Title: STXBP6 Syntaxin binding protein 6 in Macaca fascicularis [G7PA03]

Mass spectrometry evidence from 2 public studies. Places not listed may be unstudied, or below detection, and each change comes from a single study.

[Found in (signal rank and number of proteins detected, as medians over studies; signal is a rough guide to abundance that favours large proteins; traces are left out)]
  spinal cord | no. 990 of 5200 (1 study)
  cerebral cortex | no. 1800 of 5300 (1 study)

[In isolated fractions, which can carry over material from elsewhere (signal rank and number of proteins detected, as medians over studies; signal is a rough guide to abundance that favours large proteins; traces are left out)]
  cerebral cortex, synaptosomes | no. 1300 of 7900 (1 study)